ypfJ – Uncharacterized protein YpfJ, Escherichia coli

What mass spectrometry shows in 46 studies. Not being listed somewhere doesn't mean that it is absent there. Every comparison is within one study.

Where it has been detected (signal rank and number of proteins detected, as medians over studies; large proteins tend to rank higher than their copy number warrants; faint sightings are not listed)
• biofilm — #970 of 2100 (2 studies, 900 to 1000)
• cultured cells — #1100 of 1900 (36 studies, middle half 830 to 1200)
• cultured cells (Escherichia coli with Escherichia virus T7) — #1400 of 2700 (1 study)
• cultured cells (Escherichia coli with Escherichia phage hildybeyeler) — #1400 of 2400 (1 study)

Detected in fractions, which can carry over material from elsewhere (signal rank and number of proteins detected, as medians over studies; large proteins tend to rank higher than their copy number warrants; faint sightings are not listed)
• cultured cells, membranes — #340 of 1300 (1 study)
• cultured cells, membrane vesicles, gradient fraction 4 — #500 of 2000 (1 study)
• cultured cells, membrane vesicles, gradient fraction 5 — #540 of 2000 (1 study)

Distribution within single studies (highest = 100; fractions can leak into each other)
• fractions of cultured cells: membrane vesicles, gradient fraction 4 100, membrane vesicles, gradient fraction 5 82, membrane vesicles, gradient fraction 3 75, membrane vesicles, gradient fraction 6 57, down to membrane vesicles 27
• fractions of cultured cells: Tris/Triton X-100-soluble fraction 100, Tris/SDS-soluble fraction 6

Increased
• early stationary phase vs exponential phase [OOPS interphase (protein-RNA adducts) from UV-cross-linked Escherichia coli K-12 DH5α cells grown in M9LB medium]: 1.4-fold (n=3)
• sdsR deletion vs wild type [Escherichia coli K-12 MG1655 cells grown in Gutnick minimal medium and nitrogen-starved for 24 h]: 1.4-fold (n=3)
• nitroxoline-resistant mutant M7 vs wild type [Escherichia coli ATCC 25922 grown to early stationary phase in Mueller-Hinton broth]: 2.9-fold (n=4)

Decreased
• periplasmic hGH production (OmpA signal peptide) vs empty vector [Escherichia coli W3110 Δrha cells carrying a rhamnose-inducible expression vector, grown in LB]: quantified only in empty vector (n=3)
• periplasmic hGH production (PhoA signal peptide) vs empty vector [Escherichia coli W3110 Δrha cells carrying a rhamnose-inducible expression vector, grown in LB]: quantified only in empty vector (n=3)
• hfq deletion vs wild type [Escherichia coli K-12 MG1655 cells grown in Gutnick minimal medium and nitrogen-starved for 24 h]: 1.8-fold (n=3)
• tusA deletion vs wild type [Escherichia coli BW25113 cells grown anaerobically in LB with nitrate]: 1.6-fold (n=3)

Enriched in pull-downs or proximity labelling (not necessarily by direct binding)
• DXPS-ABP 1 adduct pull-down vs biotin control [pull-downs from Escherichia coli MG1655 lysate with immobilized DXPS-ABP 1 adducts]: 3.4-fold (n=3, technical repeats)

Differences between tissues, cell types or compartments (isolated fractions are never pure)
• Tris/Triton X-100-soluble fraction vs Tris-soluble fraction [Escherichia coli K-12 MG1655 cells grown in LB to early stationary phase]: quantified only in Triton-soluble (n=3)